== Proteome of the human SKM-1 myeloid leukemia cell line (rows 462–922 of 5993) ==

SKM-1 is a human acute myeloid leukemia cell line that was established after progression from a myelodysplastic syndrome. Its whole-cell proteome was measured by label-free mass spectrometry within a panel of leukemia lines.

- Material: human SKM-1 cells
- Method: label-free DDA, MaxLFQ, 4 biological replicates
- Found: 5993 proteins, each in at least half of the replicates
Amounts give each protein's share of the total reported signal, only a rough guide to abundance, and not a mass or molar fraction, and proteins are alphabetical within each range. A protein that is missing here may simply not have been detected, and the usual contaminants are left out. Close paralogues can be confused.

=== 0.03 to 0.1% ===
symbol,name
ABHD14B,Putative protein-lysine deacylase ABHD14B
ACADM,"Medium-chain specific acyl-CoA dehydrogenase, mitochondrial"
ADA,Adenosine deaminase
ADK,Adenosine kinase
ADSL,Adenylosuccinate lyase
AGPS,"Alkyldihydroxyacetonephosphate synthase, peroxisomal"
AIMP1,Aminoacyl tRNA synthase complex-interacting multifunctional protein 1
AIMP2,Aminoacyl tRNA synthase complex-interacting multifunctional protein 2
ALYREF,THO complex subunit 4
AP1B1,AP-1 complex subunit beta-1
APEH,Acylamino-acid-releasing enzyme
API5,Apoptosis inhibitor 5
ARHGAP1,Rho GTPase-activating protein 1
ARHGAP45,Rho GTPase-activating protein 45
ARPC3,Actin-related protein 2/3 complex subunit 3
ARPC5,Actin-related protein 2/3 complex subunit 5
ATAD3A,ATPase family AAA domain-containing protein 3A
ATP5PD,"ATP synthase peripheral stalk subunit d, mitochondrial"
ATP6V1A,V-type proton ATPase catalytic subunit A
ATP6V1B2,"V-type proton ATPase subunit B, brain isoform"
ATXN10,Ataxin-10
B4DLN1,Mitochondrial dicarboxylate carrier
BASP1,Brain acid soluble protein 1
BCLAF1,Bcl-2-associated transcription factor 1
BOLA2,BolA-like protein 2
BSG,Basigin
BZW2,eIF5-mimic protein 1
CAPRIN1,Caprin-1
CAPZA2,F-actin-capping protein subunit alpha-2
CBX3,Chromobox protein homolog 3
CD44,CD44 antigen
CDK1,Cyclin-dependent kinase 1
CHD4,Chromodomain-helicase-DNA-binding protein 4
CKAP5,Cytoskeleton-associated protein 5
CLTA,Clathrin light chain A
COPB2,Coatomer subunit beta'
COPG1,Coatomer subunit gamma-1
CS,"Citrate synthase, mitochondrial"
CSDE1,Cold shock domain-containing protein E1
CSTB,Cystatin-B
CTPS1,CTP synthase 1
CTSD,Cathepsin D
CYC1,"Cytochrome c1, heme protein, mitochondrial"
DBI,Acyl-CoA-binding protein
DDOST,Dolichyl-diphosphooligosaccharide--protein glycosyltransferase 48 kDa subunit
DDX18,ATP-dependent RNA helicase DDX18
DDX46,Probable ATP-dependent RNA helicase DDX46
DEK,Protein DEK
DLD,"Dihydrolipoyl dehydrogenase, mitochondrial"
DNM2,Dynamin-2
DNMT1,DNA (cytosine-5)-methyltransferase 1
DPYSL3,Dihydropyrimidinase-related protein 3
DTYMK,Thymidylate kinase
ECH1,"Delta(3,5)-Delta(2,4)-dienoyl-CoA isomerase, mitochondrial"
EHD1,EH domain-containing protein 1
EIF2S1,Eukaryotic translation initiation factor 2 subunit 1
EIF2S2,Eukaryotic translation initiation factor 2 subunit 2
EIF2S3/EIF2S3B,Eukaryotic translation initiation factor 2 subunit 3
EIF3E,Eukaryotic translation initiation factor 3 subunit E
EIF3G,Eukaryotic translation initiation factor 3 subunit G
EIF3I,Eukaryotic translation initiation factor 3 subunit I
EIF3J,Eukaryotic translation initiation factor 3 subunit J
EIF4B,Eukaryotic translation initiation factor 4B
EIF4H,Eukaryotic translation initiation factor 4H
ELAVL1,ELAV-like protein 1
ELMO1,Engulfment and cell motility protein 1
ERH,Enhancer of rudimentary homolog
ESD,S-formylglutathione hydrolase
FAH,Fumarylacetoacetase
FAU,Ubiquitin-like FUBI-ribosomal protein eS30 fusion protein
FDPS,Farnesyl pyrophosphate synthase
FKBP5,Peptidyl-prolyl cis-trans isomerase FKBP5
FLII,Protein flightless-1 homolog
FMNL1,Formin-like protein 1
FUS,RNA-binding protein FUS
G3BP2,Ras GTPase-activating protein-binding protein 2
GLO1,Lactoylglutathione lyase
GLRX3,Glutaredoxin-3
GRB2,Growth factor receptor-bound protein 2
GRK2,Beta-adrenergic receptor kinase 1
GSR,"Glutathione reductase, mitochondrial"
GTF2I,General transcription factor II-I
H3-3A,Histone H3.3
HADHB,"Trifunctional enzyme subunit beta, mitochondrial"
HDLBP,Vigilin
HEATR1,HEAT repeat-containing protein 1
HINT1,Adenosine 5'-monophosphoramidase HINT1
HLA-C,"HLA class I histocompatibility antigen, C alpha chain"
HNRNPH3,Heterogeneous nuclear ribonucleoprotein H3
HNRNPUL1,Heterogeneous nuclear ribonucleoprotein U-like protein 1
HNRNPUL2,Heterogeneous nuclear ribonucleoprotein U-like protein 2
HP1BP3,Heterochromatin protein 1-binding protein 3
HSD17B10,3-hydroxyacyl-CoA dehydrogenase type-2
HSD17B4,Peroxisomal multifunctional enzyme type 2
HSP90AB2P,Putative heat shock protein HSP 90-beta 2
HUWE1,E3 ubiquitin-protein ligase HUWE1
IARS2,"Isoleucine--tRNA ligase, mitochondrial"
IDH1,Isocitrate dehydrogenase [NADP] cytoplasmic
IGF2R,Cation-independent mannose-6-phosphate receptor
INPP5D,"Phosphatidylinositol 3,4,5-trisphosphate 5-phosphatase 1"
IPO7,Importin-7
IRF2BP2,Interferon regulatory factor 2-binding protein 2
ITGAL,Integrin alpha-L
LARP1,La-related protein 1
LETM1,Mitochondrial proton/calcium exchanger protein
LGALS1,Galectin-1
LPCAT2,Lysophosphatidylcholine acyltransferase 2
LRPAP1,Alpha-2-macroglobulin receptor-associated protein
LYAR,Cell growth-regulating nucleolar protein
MACF1,Microtubule actin crosslinking factor 1
MAP4,Microtubule-associated protein
MAPK1,Mitogen-activated protein kinase 1
MARS1,"Methionine--tRNA ligase, cytoplasmic"
METAP1,Methionine aminopeptidase 1
MSH6,DNA mismatch repair protein Msh6
MTA2,Metastasis-associated protein MTA2
MTDH,Protein LYRIC
MTREX,Exosome RNA helicase MTR4
MYBBP1A,Myb-binding protein 1A
NACA,"Nascent polypeptide-associated complex subunit alpha, muscle-specific form"
NAP1L1,Nucleosome assembly protein 1-like 1
NARS1,"Asparagine--tRNA ligase, cytoplasmic"
NAT10,RNA cytidine acetyltransferase
NCF1/NCF1B/NCF1C,Neutrophil cytosol factor 1
NHERF1,Na(+)/H(+) exchange regulatory cofactor NHE-RF1
NNT,"NAD(P) transhydrogenase, mitochondrial"
NOP58,Nucleolar protein 58
NPEPPS,Puromycin-sensitive aminopeptidase
NSF,Vesicle-fusing ATPase
NUDT21,Cleavage and polyadenylation specificity factor subunit 5
NUP210,Nuclear pore membrane glycoprotein 210
NUP93,Nuclear pore complex protein Nup93
PCBP2,Poly(rC)-binding protein 2
PDCD11,Protein RRP5 homolog
PDS5B,Sister chromatid cohesion protein PDS5 homolog B
PFKL,"ATP-dependent 6-phosphofructokinase, liver type"
PLIN3,Perilipin-3
PNN,Pinin
PNP,Purine nucleoside phosphorylase
PPM1G,Protein phosphatase 1G
PRKCD,Protein kinase C delta type
PRKCSH,Glucosidase 2 subunit beta
PSIP1,PC4 and SFRS1-interacting protein
PSMA1,Proteasome subunit alpha type-1
PSMA7,Proteasome subunit alpha type-7
PSMC1,26S proteasome regulatory subunit 4
PSMC2,26S proteasome regulatory subunit 7
PSMC4,26S proteasome regulatory subunit 6B
PSMD13,26S proteasome non-ATPase regulatory subunit 13
PSMD3,26S proteasome non-ATPase regulatory subunit 3
PSMD6,26S proteasome non-ATPase regulatory subunit 6
PSMD7,26S proteasome non-ATPase regulatory subunit 7
PSME1,Proteasome activator complex subunit 1
PSME3,Proteasome activator complex subunit 3
RAD50,DNA repair protein RAD50
RALY,RNA-binding protein Raly
RAP1B/RAP1BL,Ras-related protein Rap-1b
RBM14,RNA-binding protein 14
RCC1,Regulator of chromosome condensation
RHOG,Rho-related GTP-binding protein RhoG
RPL27,Large ribosomal subunit protein eL27
RPL29,Large ribosomal subunit protein eL29
RPL32,Large ribosomal subunit protein eL32
RPL34,Large ribosomal subunit protein eL34
RPL35A,Large ribosomal subunit protein eL33
RPS15,Small ribosomal subunit protein uS19
RPS26/RPS26P11,Small ribosomal subunit protein eS26
RPS28,Small ribosomal subunit protein eS28
RPS6KA1,Ribosomal protein S6 kinase alpha-1
RRP12,RRP12-like protein
RTCB,RNA-splicing ligase RtcB homolog
RTN4,Reticulon-4
RUVBL2,RuvB-like 2
SAFB2,Scaffold attachment factor B2
SCP2,Sterol carrier protein 2
SEPTIN7,Septin-7
SF3A3,Splicing factor 3A subunit 3
SKP1,S-phase kinase-associated protein 1
SLC25A3,Solute carrier family 25 member 3
SLC25A5,ADP/ATP translocase 2
SLIRP,"SRA stem-loop-interacting RNA-binding protein, mitochondrial"
SMARCA5,SWI/SNF-related matrix-associated actin-dependent regulator of chromatin subfamily A member 5
SMC1A,Structural maintenance of chromosomes protein 1A
SMC3,Structural maintenance of chromosomes protein 3
SMC4,Structural maintenance of chromosomes protein 4
SNRPD2,Small nuclear ribonucleoprotein Sm D2
SNU13,NHP2-like protein 1
SP100,Nuclear autoantigen Sp-100
SRP14,Signal recognition particle 14 kDa protein
SRRM2,Serine/arginine repetitive matrix protein 2
SRRT,Serrate RNA effector molecule homolog
SRSF2,Serine/arginine-rich splicing factor 2
STRAP,Serine-threonine kinase receptor-associated protein
SUB1,Activated RNA polymerase II transcriptional coactivator p15
SUMO2,Small ubiquitin-related modifier 2
SUPT16H,FACT complex subunit SPT16
TARS1,"Threonine--tRNA ligase 1, cytoplasmic"
TBCA,Tubulin-specific chaperone A
TBRG4,FAST kinase domain-containing protein 4
TCOF1,Treacle protein
TMPO,"Lamina-associated polypeptide 2, isoform alpha"
TNPO1,Transportin-1
TOMM70,Mitochondrial import receptor subunit TOM70
TOR1AIP1,Torsin-1A-interacting protein 1
U2AF2,Splicing factor U2AF 65 kDa subunit
UBA2,SUMO-activating enzyme subunit 2
UBE2N,Ubiquitin-conjugating enzyme E2 N
UBR4,E3 ubiquitin-protein ligase UBR4
UPF1,Regulator of nonsense transcripts 1
UQCRC1,"Cytochrome b-c1 complex subunit 1, mitochondrial"
USP7,Ubiquitin carboxyl-terminal hydrolase 7
VAPA,Vesicle-associated membrane protein-associated protein A
VDAC3,Non-selective voltage-gated ion channel VDAC3
WDR11,WD repeat-containing protein 11
ZC3HAV1,Zinc finger CCCH-type antiviral protein 1

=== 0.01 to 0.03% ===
gene_name,name
ABCF1,ATP-binding cassette sub-family F member 1
ACAA2,"3-ketoacyl-CoA thiolase, mitochondrial"
ACADVL,"Very long-chain specific acyl-CoA dehydrogenase, mitochondrial"
ACAT2,"Acetyl-CoA acetyltransferase, cytosolic"
ACIN1,Apoptotic chromatin condensation inducer 1
ACTBL2,Beta-actin-like protein 2
AFG3L2,Mitochondrial inner membrane m-AAA protease component AFG3L2
AHSA1,Activator of 90 kDa heat shock protein ATPase homolog 1
AIFM1,"Apoptosis-inducing factor 1, mitochondrial"
ANP32B,Acidic leucine-rich nuclear phosphoprotein 32 family member B
ANP32E,Acidic leucine-rich nuclear phosphoprotein 32 family member E
ANXA1,Annexin A1
ANXA7,Annexin A7
APOBR,Apolipoprotein B receptor
ARCN1,Coatomer subunit delta
ATAD2,ATPase family AAA domain-containing protein 2
ATP1B3,Sodium/potassium-transporting ATPase subunit beta-3
ATP5F1C,"ATP synthase F(1) complex subunit gamma, mitochondrial"
ATP5PB,"ATP synthase peripheral stalk subunit b, mitochondrial"
ATXN2L,Ataxin-2-like protein
BCCIP,BRCA2 and CDKN1A-interacting protein
BID,BH3-interacting domain death agonist
BLMH,Bleomycin hydrolase
BLVRB,Flavin reductase (NADPH)
BTF3,Transcription factor BTF3
BUB3,Mitotic checkpoint protein BUB3
BZW1,eIF5-mimic protein 2
CAPN1,Calpain-1 catalytic subunit
CCAR1,Cell division cycle and apoptosis regulator protein 1
CDC37,Hsp90 co-chaperone Cdc37
CDC5L,Cell division cycle 5-like protein
CENPF,Centromere protein F
CHORDC1,Cysteine and histidine-rich domain-containing protein 1
CIAPIN1,Anamorsin
CLINT1,Clathrin interactor 1
CNDP2,Cytosolic non-specific dipeptidase
CNN2,Calponin-2
COPS2,COP9 signalosome complex subunit 2
COX5A,"Cytochrome c oxidase subunit 5A, mitochondrial"
CPNE1,Copine-1
CTBP1,C-terminal-binding protein 1
CTSC,Dipeptidyl peptidase 1
DARS2,"Aspartate--tRNA ligase, mitochondrial"
DBN1,Drebrin
DBNL,Drebrin-like protein
DCTPP1,dCTP pyrophosphatase 1
DDX6,Probable ATP-dependent RNA helicase DDX6
DECR1,"2,4-dienoyl-CoA reductase [(3E)-enoyl-CoA-producing], mitochondrial"
DKC1,H/ACA ribonucleoprotein complex subunit DKC1
DNAJA2,DnaJ homolog subfamily A member 2
DNAJC7,DnaJ homolog subfamily C member 7
DNAJC8,DnaJ homolog subfamily C member 8
DOCK8,Dedicator of cytokinesis protein 8
DPP3,Dipeptidyl peptidase 3
EDC4,Enhancer of mRNA-decapping protein 4
EIF3D,Eukaryotic translation initiation factor 3 subunit D
EIF3H,Eukaryotic translation initiation factor 3 subunit H
EIF3K,Eukaryotic translation initiation factor 3 subunit K
EIF3M,Eukaryotic translation initiation factor 3 subunit M
EIF4A2,Eukaryotic initiation factor 4A-II
EIF4A3,Eukaryotic initiation factor 4A-III
EIF4E,Eukaryotic translation initiation factor 4E
EIF4G2,Eukaryotic translation initiation factor 4 gamma 2
ENSA,Alpha-endosulfine
ERP29,Endoplasmic reticulum resident protein 29
ERP44,Endoplasmic reticulum resident protein 44
ETF1,Eukaryotic peptide chain release factor subunit 1
EXOSC10,Exosome complex component 10
FANCI,Fanconi anemia group I protein
FARSA,Phenylalanine--tRNA ligase alpha subunit
GALK1,Galactokinase
GATD3,"Glutamine amidotransferase-like class 1 domain-containing protein 3, mitochondrial"
GFM1,"Elongation factor G, mitochondrial"
GFPT1,Glutamine--fructose-6-phosphate aminotransferase [isomerizing] 1
GLG1,Golgi apparatus protein 1
GLOD4,Glyoxalase domain-containing protein 4
GLS,"Glutaminase kidney isoform, mitochondrial"
GMFG,Glia maturation factor gamma
GNG5,Guanine nucleotide-binding protein G(I)/G(S)/G(O) subunit gamma-5
GOT1,"Aspartate aminotransferase, cytoplasmic"
GPX1,Glutathione peroxidase 1
H2BC21/H2BC11/H2BC3/…,Histone H2B type 2-E
H3-7,Histone H3-7
HADH,"Hydroxyacyl-coenzyme A dehydrogenase, mitochondrial"
HARS1,"Histidine--tRNA ligase, cytoplasmic"
HCFC1,Host cell factor 1
HK1,Hexokinase-1
HK2,Hexokinase-2
HLA-B,"HLA class I histocompatibility antigen, B alpha chain"
HMGN3,High mobility group nucleosome-binding domain-containing protein 3
HMGN5,High mobility group nucleosome-binding domain-containing protein 5
HPRT1,Hypoxanthine-guanine phosphoribosyltransferase
HSD17B11,Estradiol 17-beta-dehydrogenase 11
HSPA4L,Heat shock 70 kDa protein 4L
HTATSF1,17S U2 SnRNP complex component HTATSF1
IGF2BP2,Insulin-like growth factor 2 mRNA-binding protein 2
IMPDH1,Inosine-5'-monophosphate dehydrogenase 1
IPO4,Importin-4
KCNAB2,Voltage-gated potassium channel subunit beta-2
KIF11,Kinesin-like protein KIF11
KIF5B,Kinesin-1 heavy chain
KPNA3,Importin subunit alpha-4
KTN1,Kinectin
LAMP1,Lysosome-associated membrane glycoprotein 1
LAMP2,Lysosome-associated membrane glycoprotein 2
LASP1,LIM and SH3 domain protein 1
LMAN1,Protein ERGIC-53
LMAN2,Vesicular integral-membrane protein VIP36
LMNA,Prelamin-A/C
LMNB2,Lamin-B2
LONP1,"Lon protease homolog, mitochondrial"
LTA4H,Leukotriene A-4 hydrolase
LYPLA1,Acyl-protein thioesterase 1
LYZ,Lysozyme C
MAN2C1,Alpha-mannosidase 2C1
MANF,Mesencephalic astrocyte-derived neurotrophic factor
MAPRE1,Microtubule-associated protein RP/EB family member 1
MAT2B,Methionine adenosyltransferase 2 subunit beta
MDC1,Mediator of DNA damage checkpoint protein 1
MDN1,Midasin
ME2,"NAD-dependent malic enzyme, mitochondrial"
MRE11,Double-strand break repair protein MRE11
MSH2,DNA mismatch repair protein Msh2
MTAP,S-methyl-5'-thioadenosine phosphorylase
MTCH2,Mitochondrial carrier homolog 2
MYL12A,Myosin regulatory light chain 12A
NAMPT,Nicotinamide phosphoribosyltransferase
NAP1L4,Nucleosome assembly protein 1-like 4
NCAPD2,Condensin complex subunit 1
NDUFS3,"NADH dehydrogenase [ubiquinone] iron-sulfur protein 3, mitochondrial"
NME1,Nucleoside diphosphate kinase A
NSUN2,RNA cytosine C(5)-methyltransferase NSUN2
NUP155,Nuclear pore complex protein Nup155
NUP205,Nuclear pore complex protein Nup205
NUP50,Nuclear pore complex protein Nup50
NUP98,Nuclear pore complex protein Nup98-Nup96
NUTF2,Nuclear transport factor 2
OTUB1,Ubiquitin thioesterase OTUB1
OXCT1,"Succinyl-CoA:3-ketoacid coenzyme A transferase 1, mitochondrial"
PABPC4,Polyadenylate-binding protein 4
PAFAH1B3,Platelet-activating factor acetylhydrolase IB subunit alpha1
PDHA1,"Pyruvate dehydrogenase E1 component subunit alpha, somatic form, mitochondrial"
PDHB,"Pyruvate dehydrogenase E1 component subunit beta, mitochondrial"
PDLIM1,PDZ and LIM domain protein 1
PDS5A,Sister chromatid cohesion protein PDS5 homolog A
PFAS,Phosphoribosylformylglycinamidine synthase
PFDN2,Prefoldin subunit 2
PFDN6,Prefoldin subunit 6
PGLS,6-phosphogluconolactonase
PGM1,Phosphoglucomutase-1
PLCB2,"1-phosphatidylinositol 4,5-bisphosphate phosphodiesterase beta-2"
PLCG2,"1-phosphatidylinositol 4,5-bisphosphate phosphodiesterase gamma-2"
PLEK,Pleckstrin
PPID,Peptidyl-prolyl cis-trans isomerase D
PRDX4,Peroxiredoxin-4
PREP,Prolyl endopeptidase
PRPS1,Ribose-phosphate pyrophosphokinase 1
PSAP,Prosaposin
PSMA3,Proteasome subunit alpha type-3
PSMA6,Proteasome subunit alpha type-6
PSMB1,Proteasome subunit beta type-1
PSMB2,Proteasome subunit beta type-2
PSMC3,26S proteasome regulatory subunit 6A
PSMC5,26S proteasome regulatory subunit 8
PSMC6,26S proteasome regulatory subunit 10B
PSMD12,26S proteasome non-ATPase regulatory subunit 12
PSPC1,Paraspeckle component 1
PUF60,Poly(U)-binding-splicing factor PUF60
PYCR2,Pyrroline-5-carboxylate reductase 2
RAB10,Ras-related protein Rab-10
RAB14,Ras-related protein Rab-14
RAB5C,Ras-related protein Rab-5C
RAB8A,Ras-related protein Rab-8A
RAP1GDS1,Rap1 GTPase-GDP dissociation stimulator 1
RBM39,RNA-binding protein 39
RBM8A,RNA-binding protein 8A
RPL21,Large ribosomal subunit protein eL21
RPL22,Large ribosomal subunit protein eL22
RPL30,Large ribosomal subunit protein eL30
RPL35,Large ribosomal subunit protein uL29
RPL36,Large ribosomal subunit protein eL36
RRM1,Ribonucleoside-diphosphate reductase large subunit
SAE1,SUMO-activating enzyme subunit 1
SAFB,Scaffold attachment factor B1
SAR1A,Small COPII coat GTPase SAR1A
SDHA,"Succinate dehydrogenase [ubiquinone] flavoprotein subunit, mitochondrial"
SEC23B,Protein transport protein Sec23B
SEC31A,Protein transport protein Sec31A
SEPTIN2,Septin-2
SEPTIN9,Septin-9
SFXN1,Sideroflexin-1
SH3BGRL,Adapter SH3BGRL
SH3BP1,SH3 domain-binding protein 1
SLC16A3,Monocarboxylate transporter 4
SLC25A24,Mitochondrial adenyl nucleotide antiporter SLC25A24
SMARCC1,SWI/SNF complex subunit SMARCC1
SMC2,Structural maintenance of chromosomes protein 2
SMCHD1,Structural maintenance of chromosomes flexible hinge domain-containing protein 1
SNRNP70,U1 small nuclear ribonucleoprotein 70 kDa
SNRPA,U1 small nuclear ribonucleoprotein A
SON,Protein SON
SRM,Spermidine synthase
SRP68,Signal recognition particle subunit SRP68
SRP72,Signal recognition particle subunit SRP72
SRP9,Signal recognition particle 9 kDa protein
SSBP1,"Single-stranded DNA-binding protein, mitochondrial"
SSR4,Translocon-associated protein subunit delta
SSRP1,FACT complex subunit SSRP1
SUCLG1,"Succinate--CoA ligase [ADP/GDP-forming] subunit alpha, mitochondrial"
SUCLG2,"Succinate--CoA ligase [GDP-forming] subunit beta, mitochondrial"
TARDBP,TAR DNA-binding protein 43
TBCE,Tubulin-specific chaperone E
TCERG1,Transcription elongation regulator 1
TFRC,Transferrin receptor protein 1
TNPO3,Transportin-3
TP53,Cellular tumor antigen p53
TPD52L2,Tumor protein D54
TRA2B,Transformer-2 protein homolog beta
TRIM25,E3 ubiquitin/ISG15 ligase TRIM25
TSN,Translin
TSPO,Translocator protein
TUBA4A,Tubulin alpha-4A chain
UBA6,Ubiquitin-like modifier-activating enzyme 6
UBAP2L,Ubiquitin-associated protein 2-like
UBE2D3/UBE2D2,Ubiquitin-conjugating enzyme E2 D3
UBE2I,SUMO-conjugating enzyme UBC9
UBE2V1,Ubiquitin-conjugating enzyme E2 variant 1
UCHL5,Ubiquitin carboxyl-terminal hydrolase
UFC1,Ubiquitin-fold modifier-conjugating enzyme 1
UGGT1,UDP-glucose:glycoprotein glucosyltransferase 1
UGP2,UTP--glucose-1-phosphate uridylyltransferase
UHRF1,E3 ubiquitin-protein ligase UHRF1
UMPS,Uridine 5'-monophosphate synthase
UNC13D,Protein unc-13 homolog D
UQCRFS1/UQCRFS1P1,"Cytochrome b-c1 complex subunit Rieske, mitochondrial"
UQCRH,"Cytochrome b-c1 complex subunit 6, mitochondrial"
USO1,General vesicular transport factor p115
USP14,Ubiquitin carboxyl-terminal hydrolase 14
USP39,Ubiquitin carboxyl-terminal hydrolase 39
USP5,Ubiquitin carboxyl-terminal hydrolase 5
VAV1,Proto-oncogene vav
VBP1,Prefoldin subunit 3
VPS4B,Vacuolar protein sorting-associated protein 4B
XPNPEP1,Xaa-Pro aminopeptidase 1
XRN2,5'-3' exoribonuclease 2
ZNF207,BUB3-interacting and GLEBS motif-containing protein ZNF207